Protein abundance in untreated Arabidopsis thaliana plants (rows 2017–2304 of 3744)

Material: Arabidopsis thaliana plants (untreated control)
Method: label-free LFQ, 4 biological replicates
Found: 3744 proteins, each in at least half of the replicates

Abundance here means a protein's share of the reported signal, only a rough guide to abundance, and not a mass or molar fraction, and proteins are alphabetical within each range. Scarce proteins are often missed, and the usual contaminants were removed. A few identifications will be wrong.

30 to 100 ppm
{"gene": "2ODDC23.2", "description": "Homoarginine-6-hydroxylase 2-ODD-C23.2"}
{"gene": "AAO2", "description": "Indole-3-acetaldehyde oxidase"}
{"gene": "ABC1K8", "description": "Protein ACTIVITY OF BC1 COMPLEX KINASE 8, chloroplastic"}
{"gene": "AGD7", "description": "ADP-ribosylation factor GTPase-activating protein AGD7"}
{"gene": "AGO1", "description": "Protein argonaute 1"}
{"gene": "AK1", "description": "Aspartokinase 1, chloroplastic"}
{"gene": "AKR4C10", "description": "Aldo-keto reductase family 4 member C10"}
{"gene": "ALB3", "description": "Inner membrane protein ALBINO3, chloroplastic"}
{"gene": "ALDH3I1", "description": "Aldehyde dehydrogenase family 3 member I1, chloroplastic"}
{"gene": "ALY2", "description": "THO complex subunit 4B"}
{"gene": "APF2", "description": "Aspartyl protease family protein 2"}
{"gene": "APG3", "description": "Peptide chain release factor APG3, chloroplastic"}
{"gene": "ARA1", "description": "L-arabinokinase"}
{"gene": "AT1G04530.1", "description": "tetratricopeptide repeat 4"}
{"gene": "At1g08880/At1g54690/At3g20670", "description": "Probable histone H2AXa"}
{"gene": "At1g12800", "description": "S1 domain-containing RBP"}
{"gene": "At1g33040", "description": "Nascent polypeptide-associated complex subunit alpha-like protein 5"}
{"gene": "At1g43910", "description": "AAA-ATPase At1g43910"}
{"gene": "At1g52360/At3g15980", "description": "Coatomer subunit beta'-2"}
{"gene": "AT1G65540.3", "description": "leucine zipper-EF-hand-containing transmembrane protein 2"}
{"gene": "At1g71840", "description": "Transducin family protein / WD-40 repeat family protein"}
{"gene": "At1g73180", "description": "Eukaryotic translation initiation factor 2A"}
{"gene": "At2g01410", "description": "NHL domain-containing protein"}
{"gene": "At2g18193", "description": "AAA-ATPase At2g18193"}
{"gene": "At2g25310", "description": "ER membrane protein complex subunit-like protein (DUF2012)"}
{"gene": "At2g25430", "description": "Putative clathrin assembly protein At2g25430"}
{"gene": "At2g30695", "description": "peptidylprolyl isomerase"}
{"gene": "At2g33410", "description": "RNA-binding glycine-rich protein D2"}
{"gene": "At2g35010", "description": "Thioredoxin O1, mitochondrial"}
{"gene": "At2g35605", "description": "(thale cress) hypothetical protein"}
{"gene": "At2g38770", "description": "MOS4-ASSOCIATED COMPLEX 7, EMBRYO DEFECTIVE 2765"}
{"gene": "At2g47710", "description": "Adenine nucleotide alpha hydrolases-like superfamily protein"}
{"gene": "AT2G47960.1", "description": ""}
{"gene": "At3g02770", "description": "Putative 4-hydroxy-4-methyl-2-oxoglutarate aldolase 1"}
{"gene": "At3g03980", "description": "NADPH-dependent aldehyde reductase-like protein, chloroplastic"}
{"gene": "At3g09350", "description": "Fes1A"}
{"gene": "AT3G18035.1", "description": ""}
{"gene": "At3g21140", "description": "Pyridoxamine 5'-phosphate oxidase family protein"}
{"gene": "At3g26720", "description": "Alpha-mannosidase At3g26720"}
{"gene": "At3g46280", "description": "Uncharacterized protein At3g46280"}
{"gene": "At4g12590", "description": "ER membrane protein complex subunit 3"}
{"gene": "AT4G17100.2", "description": ""}
{"gene": "At4g24330", "description": "At4g24330"}
{"gene": "At4g27640", "description": "importin-beta 4"}
{"gene": "At4g31490", "description": "Coatomer subunit beta-2"}
{"gene": "At4g32130", "description": "ER membrane protein complex subunit 7 homolog"}
{"gene": "At4g39150", "description": "AT4g39150/T22F8_50"}
{"gene": "At4g39680", "description": "SAP domain-containing protein"}
{"gene": "At4g39970", "description": "Haloacid dehalogenase-like hydrolase domain-containing protein At4g39970"}
{"gene": "At5g02740", "description": "Uncharacterized protein At5g02740"}
{"gene": "At5g04830", "description": "(thale cress) hypothetical protein"}
{"gene": "At5g16590", "description": "Probable inactive receptor kinase At5g16590"}
{"gene": "At5g18230", "description": "Uncharacterized protein At5g18230"}
{"gene": "At5g20400", "description": "(thale cress) hypothetical protein"}
{"gene": "AT5G35430.1", "description": ""}
{"gene": "At5g42220", "description": "AT5g42220/K5J14_2"}
{"gene": "At5g44320", "description": "Eukaryotic translation initiation factor 3 subunit D"}
{"gene": "At5g61240", "description": "Cf-5 disease resistance protein-like"}
{"gene": "At5g67630", "description": "Reptin, RVB2, RuvBL2, Tip49b"}
{"gene": "BETAB-AD", "description": "Beta-adaptin-like protein B"}
{"gene": "BGAL1", "description": "Beta-galactosidase 1"}
{"gene": "BGLU16", "description": "Beta-glucosidase 16"}
{"gene": "CDC5", "description": "Cell division cycle 5-like protein"}
{"gene": "CHLI2", "description": "Magnesium-chelatase subunit ChlI-2, chloroplastic"}
{"gene": "CPK4", "description": "Calcium-dependent protein kinase 4"}
{"gene": "CRR6", "description": "Protein CHLORORESPIRATORY REDUCTION 6, chloroplastic"}
{"gene": "CSN7", "description": "COP9 signalosome complex subunit 7"}
{"gene": "CYC1-2", "description": "Cytochrome c1 2, heme protein, mitochondrial"}
{"gene": "CYP72A11/CYP72A13", "description": "Cytochrome P450 72A11"}
{"gene": "DSK2A", "description": "Ubiquitin domain-containing protein DSK2a"}
{"gene": "ECH2", "description": "Enoyl-CoA hydratase 2, peroxisomal"}
{"gene": "ECT3", "description": "YTH domain-containing protein ECT3"}
{"gene": "EIF4E1", "description": "Eukaryotic translation initiation factor 4E-1"}
{"gene": "EMB514", "description": "Protein EMBRYO DEFECTIVE 514"}
{"gene": "ERDJ3B", "description": "DnaJ protein ERDJ3B"}
{"gene": "FAD-OXR", "description": "Berberine bridge enzyme-like 22"}
{"gene": "FAX3", "description": "Protein FATTY ACID EXPORT 3, chloroplastic"}
{"gene": "FIP1", "description": "GEM-like protein 1"}
{"gene": "FMOGS-OX3", "description": "Flavin-containing monooxygenase FMO GS-OX3"}
{"gene": "FPGS1", "description": "Folylpolyglutamate synthase"}
{"gene": "FTIP4", "description": "FT-interacting protein 4"}
{"gene": "FTSH12", "description": "ATP-dependent zinc metalloprotease FTSH 12, chloroplastic"}
{"gene": "GC5", "description": "Golgin candidate 5"}
{"gene": "GH3.15", "description": "Indole-3-acetic acid-amido synthetase GH3.15"}
{"gene": "GSTL2", "description": "Glutathione S-transferase L2, chloroplastic"}
{"gene": "GSTT1", "description": "Glutathione S-transferase T1"}
{"gene": "GYRBM/GYRBC", "description": "DNA gyrase subunit B, mitochondrial"}
{"gene": "HP30-2", "description": "Chloroplastic import inner membrane translocase subunit HP30-2"}
{"gene": "IF3-2", "description": "Translation initiation factor IF3-2, chloroplastic"}
{"gene": "ITPK1", "description": "Inositol-tetrakisphosphate 1-kinase 1"}
{"gene": "IVD", "description": "Isovaleryl-CoA dehydrogenase, mitochondrial"}
{"gene": "JAL5", "description": "Jacalin-related lectin 5"}
{"gene": "KDSB", "description": "3-deoxy-manno-octulosonate cytidylyltransferase, mitochondrial"}
{"gene": "LACS1", "description": "Long chain acyl-CoA synthetase 1"}
{"gene": "LHCB4.3", "description": "Chlorophyll a-b binding protein CP29.3, chloroplastic"}
{"gene": "LOG8", "description": "Cytokinin riboside 5'-monophosphate phosphoribohydrolase LOG8"}
{"gene": "LPA1", "description": "Protein LOW PSII ACCUMULATION 1, chloroplastic"}
{"gene": "MAMYB", "description": "Transcription factor MAMYB"}
{"gene": "MDH2", "description": "Malate dehydrogenase 2, cytoplasmic"}
{"gene": "MKK2", "description": "Mitogen-activated protein kinase kinase 2"}
{"gene": "MPK3", "description": "Mitogen-activated protein kinase 3"}
{"gene": "MTK", "description": "Methylthioribose kinase"}
{"gene": "MURE", "description": "UDP-N-acetylmuramoyl-L-alanyl-D-glutamate--2,6-diaminopimelate ligase MurE homolog, chloroplastic"}
{"gene": "NAT6", "description": "Nucleobase-ascorbate transporter 6"}
{"gene": "NDC1", "description": "Alternative NAD(P)H-ubiquinone oxidoreductase C1, chloroplastic/mitochondrial"}
{"gene": "NHL3", "description": "NDR1/HIN1-like protein 3"}
{"gene": "OEP64", "description": "Outer envelope protein 64, chloroplastic"}
{"gene": "ORP3B", "description": "Oxysterol-binding protein-related protein 3B"}
{"gene": "OTU2", "description": "OVARIAN TUMOR DOMAIN-containing deubiquitinating enzyme 2"}
{"gene": "P58IPK", "description": "DnaJ protein P58IPK homolog"}
{"gene": "PAI2/PAI1", "description": "N-(5'-phosphoribosyl)anthranilate isomerase 2, chloroplastic"}
{"gene": "PAP12", "description": "Probable plastid-lipid-associated protein 12, chloroplastic"}
{"gene": "PDS", "description": "15-cis-phytoene desaturase, chloroplastic/chromoplastic"}
{"gene": "PER33", "description": "Peroxidase 33"}
{"gene": "PER44", "description": "Peroxidase 44"}
{"gene": "PER49", "description": "Peroxidase 49"}
{"gene": "PEX22", "description": "Peroxisome biogenesis protein 22"}
{"gene": "PFP-BETA2", "description": "Pyrophosphate--fructose 6-phosphate 1-phosphotransferase subunit beta 2"}
{"gene": "PIP1-3", "description": "Aquaporin PIP1-3"}
{"gene": "PIP2-6", "description": "Probable aquaporin PIP2-6"}
{"gene": "PIRL9", "description": "Plant intracellular Ras-group-related LRR protein 9"}
{"gene": "PLC2", "description": "Phosphoinositide phospholipase C 2"}
{"gene": "PLDDELTA", "description": "Phospholipase D delta"}
{"gene": "PNSB1", "description": "Photosynthetic NDH subunit of subcomplex B 1, chloroplastic"}
{"gene": "PPD1", "description": "PsbP domain-containing protein 1, chloroplastic"}
{"gene": "PRF1", "description": "Profilin-1"}
{"gene": "PRFB1", "description": "Peptide chain release factor PrfB1, chloroplastic"}
{"gene": "PTAC10", "description": "Protein PLASTID TRANSCRIPTIONALLY ACTIVE 10"}
{"gene": "PTEN2A", "description": "Phosphatidylinositol 3,4,5-trisphosphate 3-phosphatase and protein-tyrosine-phosphatase PTEN2A"}
{"gene": "PYD3", "description": "Beta-ureidopropionase"}
{"gene": "RAD52-2", "description": "DNA repair RAD52-like protein 2, chloroplastic"}
{"gene": "RH47", "description": "DEAD-box ATP-dependent RNA helicase 47, mitochondrial"}
{"gene": "RNC1", "description": "Ribonuclease III domain-containing protein RNC1, chloroplastic"}
{"gene": "RPL19B", "description": "Large ribosomal subunit protein eL19z"}
{"gene": "RPN1B", "description": "26S proteasome non-ATPase regulatory subunit 2 homolog B"}
{"gene": "SAMC1", "description": "S-adenosylmethionine carrier 1, chloroplastic/mitochondrial"}
{"gene": "SEC221", "description": "25.3 kDa vesicle transport protein SEC22-1"}
{"gene": "SEC24C", "description": "Protein transport protein SEC24 C"}
{"gene": "SKL2", "description": "Probable inactive shikimate kinase like 2, chloroplastic"}
{"gene": "SSL5", "description": "Protein STRICTOSIDINE SYNTHASE-LIKE 5"}
{"gene": "STN7", "description": "Serine/threonine-protein kinase STN7, chloroplastic"}
{"gene": "THA2", "description": "Probable low-specificity L-threonine aldolase 2"}
{"gene": "TOL1", "description": "TOM1-like protein 1"}
{"gene": "TOPP2", "description": "Serine/threonine-protein phosphatase PP1 isozyme 2"}
{"gene": "TRX2", "description": "Thioredoxin H2"}
{"gene": "TS2", "description": "Threonine synthase 2, chloroplastic"}
{"gene": "UBP1C", "description": "Oligouridylate-binding protein 1C"}
{"gene": "UEV1D", "description": "Ubiquitin-conjugating enzyme E2 variant 1D"}
{"gene": "UGT92A1", "description": "UDP-glycosyltransferase 92A1"}
{"gene": "VAC14", "description": "Protein VAC14 homolog"}
{"gene": "VAMP711", "description": "Vesicle-associated membrane protein 711"}
{"gene": "XI-K", "description": "Myosin-17"}

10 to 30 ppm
{"symbol": "ABCC1", "protein_name": "ABC transporter C family member 1"}
{"symbol": "ABCC3", "protein_name": "ABC transporter C family member 3"}
{"symbol": "ABCI7", "protein_name": "Protein ABCI7, chloroplastic"}
{"symbol": "ACA2", "protein_name": "Calcium-transporting ATPase 2, plasma membrane-type"}
{"symbol": "ACA8", "protein_name": "Calcium-transporting ATPase 8, plasma membrane-type"}
{"symbol": "ADT2", "protein_name": "Arogenate dehydratase/prephenate dehydratase 2, chloroplastic"}
{"symbol": "ADT5", "protein_name": "Arogenate dehydratase 5, chloroplastic"}
{"symbol": "AGD8", "protein_name": "Probable ADP-ribosylation factor GTPase-activating protein AGD8"}
{"symbol": "APS4", "protein_name": "ATP sulfurylase 4, chloroplastic"}
{"symbol": "ASD1", "protein_name": "Alpha-L-arabinofuranosidase 1"}
{"symbol": "ASPG1", "protein_name": "Protein ASPARTIC PROTEASE IN GUARD CELL 1"}
{"symbol": "At1g01170", "protein_name": "(thale cress) hypothetical protein"}
{"symbol": "At1g04190", "protein_name": "tetratricopeptide repeat 3"}
{"symbol": "At1g04430", "protein_name": "Probable methyltransferase PMT8"}
{"symbol": "At1g06650", "protein_name": "1-aminocyclopropane-1-carboxylate oxidase homolog 3"}
{"symbol": "At1g14650", "protein_name": "Probable splicing factor 3A subunit 1"}
{"symbol": "At1g19130", "protein_name": "RmlC-like jelly roll fold protein"}
{"symbol": "AT1G19140.1", "protein_name": ""}
{"symbol": "AT1G20225.1", "protein_name": ""}
{"symbol": "At1g21080", "protein_name": "At1g21080/T22I11_9"}
{"symbol": "At1g21350", "protein_name": "At1g21350"}
{"symbol": "At1g21680", "protein_name": "DPP6 N-terminal domain-like protein"}
{"symbol": "At1g22280", "protein_name": "Probable protein phosphatase 2C 9"}
{"symbol": "At1g23180", "protein_name": "ARM repeat superfamily protein"}
{"symbol": "At1g51160", "protein_name": "Trafficking protein particle complex subunit"}
{"symbol": "At1g68590/At5g15760", "protein_name": "Small ribosomal subunit protein cS23z"}
{"symbol": "At1g77060", "protein_name": "Carboxyvinyl-carboxyphosphonate phosphorylmutase, chloroplastic"}
{"symbol": "At1g77710", "protein_name": "Ubiquitin-fold modifier 1"}
{"symbol": "AT2G07360", "protein_name": "TPLATE-associated SH3 domain containing protein"}
{"symbol": "At2g17972", "protein_name": "Expressed protein"}
{"symbol": "At2g24580", "protein_name": "Probable sarcosine oxidase"}
{"symbol": "AT2G29720.1", "protein_name": ""}
{"symbol": "At2g37230", "protein_name": "Large ribosomal subunit protein mL102 (rPPR5)"}
{"symbol": "At2g37990", "protein_name": "Ribosome biogenesis regulatory protein homolog"}
{"symbol": "AT2G40800", "protein_name": "AtTim21-like 2"}
{"symbol": "At2g43630", "protein_name": "Nucleusenvelope protein"}
{"symbol": "At3g01520", "protein_name": "Universal stress protein A-like protein"}
{"symbol": "At3g02420", "protein_name": "AT3g02420/F16B3_5"}
{"symbol": "AT3G04710", "protein_name": "tetratricopeptide repeat 10"}
{"symbol": "At3g04830", "protein_name": "ER membrane protein complex subunit 2"}
{"symbol": "At3g05230", "protein_name": "Signal peptidase complex subunit 3A"}
{"symbol": "AT3G12080", "protein_name": "embryo defective 2738"}
{"symbol": "At3g22845", "protein_name": "Transmembrane emp24 domain-containing protein p24beta3"}
{"symbol": "AT3G22950.2", "protein_name": "modified transport to the vacuole 8, ADP-ribosylation factor like 5, ADP-ribosylation factor C1"}
{"symbol": "At3g23620", "protein_name": "Ribosome production factor 2 homolog"}
{"symbol": "At3g25150", "protein_name": "AT3g25150/MJL12_9"}
{"symbol": "At3g45770", "protein_name": "Enoyl-[acyl-carrier-protein] reductase, mitochondrial"}
{"symbol": "At4g00090", "protein_name": "AT4g00090/F6N15_8"}
{"symbol": "At4g05400", "protein_name": "At4g05400"}
{"symbol": "AT4G10060.2", "protein_name": "GlcCer-degrading enzyme (glucosylceramidase) 3"}
{"symbol": "At4g13720", "protein_name": "Inosine triphosphate pyrophosphatase"}
{"symbol": "At4g15545", "protein_name": "Uncharacterized protein At4g15545"}
{"symbol": "At4g24350", "protein_name": "Phosphorylase superfamily protein"}
{"symbol": "AT4G31530", "protein_name": "Relaxation of qH"}
{"symbol": "At5g08650", "protein_name": "Translation factor GUF1 homolog, chloroplastic"}
{"symbol": "At5g15810", "protein_name": "tRNA (guanine(26)-N(2))-dimethyltransferase 1"}
{"symbol": "At5g46070", "protein_name": "GUANYLATE-BINDING PROTEIN-LIKE 3"}
{"symbol": "At5g61510", "protein_name": "Probable quinone oxidoreductase"}
{"symbol": "BSL1", "protein_name": "Serine/threonine-protein phosphatase BSL1"}
{"symbol": "CITRX", "protein_name": "Thioredoxin-like protein CITRX, chloroplastic"}
{"symbol": "CSN5A", "protein_name": "COP9 signalosome complex subunit 5a"}
{"symbol": "CSP1", "protein_name": "Cold shock protein 1"}
{"symbol": "CURT1C", "protein_name": "Protein CURVATURE THYLAKOID 1C, chloroplastic"}
{"symbol": "CYP37", "protein_name": "Peptidyl-prolyl cis-trans isomerase CYP37, chloroplastic"}
{"symbol": "DBP", "protein_name": "Remorin"}
{"symbol": "DEGP1", "protein_name": "Protease Do-like 1, chloroplastic"}
{"symbol": "DRP3B", "protein_name": "Dynamin-related protein 3B"}
{"symbol": "FKBP13", "protein_name": "Peptidyl-prolyl cis-trans isomerase FKBP13, chloroplastic"}
{"symbol": "FKFBP", "protein_name": "6-phosphofructo-2-kinase/fructose-2,6-bisphosphatase"}
{"symbol": "FLN2", "protein_name": "Fructokinase-like 2, chloroplastic"}
{"symbol": "FRO1", "protein_name": "NADH dehydrogenase [ubiquinone] iron-sulfur protein 4, mitochondrial"}
{"symbol": "FTSH4", "protein_name": "ATP-dependent zinc metalloprotease FTSH 4, mitochondrial"}
{"symbol": "FZL", "protein_name": "Probable transmembrane GTPase FZO-like, chloroplastic"}
{"symbol": "GAE6", "protein_name": "UDP-glucuronate 4-epimerase 6"}
{"symbol": "GASA14", "protein_name": "Gibberellin-regulated protein 14"}
{"symbol": "GDPD5", "protein_name": "Glycerophosphodiester phosphodiesterase GDPD5"}
{"symbol": "GEM", "protein_name": "GLABRA2 expression modulator"}
{"symbol": "GRXS12", "protein_name": "Monothiol glutaredoxin-S12, chloroplastic"}
{"symbol": "GSTU7", "protein_name": "Glutathione S-transferase U7"}
{"symbol": "HCF173", "protein_name": "Protein HIGH CHLOROPHYLL FLUORESCENCE PHENOTYPE 173, chloroplastic"}
{"symbol": "HEMA1", "protein_name": "Glutamyl-tRNA reductase 1, chloroplastic"}
{"symbol": "HPAT1", "protein_name": "Hydroxyproline O-arabinosyltransferase 1"}
{"symbol": "HPCA1", "protein_name": "Leucine-rich repeat receptor protein kinase HPCA1"}
{"symbol": "HSP90-1", "protein_name": "Heat shock protein 90-1"}
{"symbol": "IPMS2", "protein_name": "2-isopropylmalate synthase 2, chloroplastic"}
{"symbol": "ISPE", "protein_name": "4-diphosphocytidyl-2-C-methyl-D-erythritol kinase, chloroplastic"}
{"symbol": "MRL1", "protein_name": "Pentatricopeptide repeat-containing protein MRL1, chloroplastic"}
{"symbol": "MRS2-11", "protein_name": "Magnesium transporter MRS2-11, chloroplastic"}
{"symbol": "MSI4", "protein_name": "WD-40 repeat-containing protein MSI4"}
{"symbol": "NIT2", "protein_name": "Nitrilase 2"}
{"symbol": "NPC3", "protein_name": "Non-specific phospholipase C3"}
{"symbol": "NUDT7", "protein_name": "Nudix hydrolase 7"}
{"symbol": "PAL2", "protein_name": "Phenylalanine ammonia-lyase 2"}
{"symbol": "PANK2", "protein_name": "Pantothenate kinase 2"}
{"symbol": "PER21", "protein_name": "Peroxidase 21"}
{"symbol": "PER3", "protein_name": "Peroxidase 3"}
{"symbol": "PES1", "protein_name": "Phytyl ester synthase 1, chloroplastic"}
{"symbol": "PEX14", "protein_name": "Peroxisomal membrane protein PEX14"}
{"symbol": "PFD6", "protein_name": "Prefoldin subunit 6"}
{"symbol": "PFK7/PFK3", "protein_name": "ATP-dependent 6-phosphofructokinase 7"}
{"symbol": "PHB6", "protein_name": "Prohibitin-6, mitochondrial"}
{"symbol": "PHOT1", "protein_name": "Phototropin-1"}
{"symbol": "PIP1.4", "protein_name": "Probable aquaporin PIP1-4"}
{"symbol": "PLDGAMMA1", "protein_name": "Phospholipase D gamma 1"}
{"symbol": "PLSP1", "protein_name": "Chloroplast processing peptidase"}
{"symbol": "PMK", "protein_name": "Phosphomevalonate kinase, peroxisomal"}
{"symbol": "PP2AB2", "protein_name": "Serine/threonine protein phosphatase 2A 55 kDa regulatory subunit B beta isoform"}
{"symbol": "PPOX2", "protein_name": "Protoporphyrinogen oxidase 2, chloroplastic/mitochondrial"}
{"symbol": "PPR336", "protein_name": "Small ribosomal subunit protein mS86 (rPPR1)"}
{"symbol": "RABA1B", "protein_name": "Ras-related protein RABA1b"}
{"symbol": "RBP47C", "protein_name": "Polyadenylate-binding protein RBP47C"}
{"symbol": "REC3", "protein_name": "Protein REDUCED CHLOROPLAST COVERAGE 3"}
{"symbol": "RH20", "protein_name": "DEAD-box ATP-dependent RNA helicase 20"}
{"symbol": "RPL18AC", "protein_name": "Large ribosomal subunit protein eL20x"}
{"symbol": "RSZ22", "protein_name": "Serine/arginine-rich splicing factor RSZ22"}
{"symbol": "RZ1C", "protein_name": "Glycine-rich RNA-binding protein RZ1C"}
{"symbol": "SAC7", "protein_name": "Phosphoinositide phosphatase SAC7"}
{"symbol": "SDP6", "protein_name": "Glycerol-3-phosphate dehydrogenase SDP6, mitochondrial"}
{"symbol": "SEC8", "protein_name": "Exocyst complex component SEC8"}
{"symbol": "SKL1", "protein_name": "Probable inactive shikimate kinase like 1, chloroplastic"}
{"symbol": "SMD1B", "protein_name": "Small nuclear ribonucleoprotein SmD1b"}
{"symbol": "SPR1", "protein_name": "Protein SPIRAL1"}
{"symbol": "SYP22", "protein_name": "Syntaxin-22"}
{"symbol": "TIM44-2", "protein_name": "Mitochondrial import inner membrane translocase subunit TIM44-2"}
{"symbol": "TOC159", "protein_name": "Translocase of chloroplast 159, chloroplastic"}
{"symbol": "UCRQ-2/UCRQ-1", "protein_name": "Cytochrome b-c1 complex subunit 8-2, mitochondrial"}
{"symbol": "UCRY", "protein_name": "Cytochrome b-c1 complex subunit 10, mitochondrial"}
{"symbol": "UPF1", "protein_name": "Regulator of nonsense transcripts 1 homolog"}
{"symbol": "USP", "protein_name": "UDP-sugar pyrophosphorylase"}
{"symbol": "UXS1", "protein_name": "UDP-glucuronic acid decarboxylase 1"}
{"symbol": "VDAC4", "protein_name": "Mitochondrial outer membrane protein porin 4"}
{"symbol": "VHA-a2", "protein_name": "V-type proton ATPase subunit a2"}
{"symbol": "VPS26A", "protein_name": "Vacuolar protein sorting-associated protein 26A"}
{"symbol": "WHY3", "protein_name": "Single-stranded DNA-binding protein WHY3, chloroplastic"}
{"symbol": "ycf4", "protein_name": "Photosystem I assembly protein Ycf4"}
{"symbol": "ZEP", "protein_name": "Zeaxanthin epoxidase, chloroplastic"}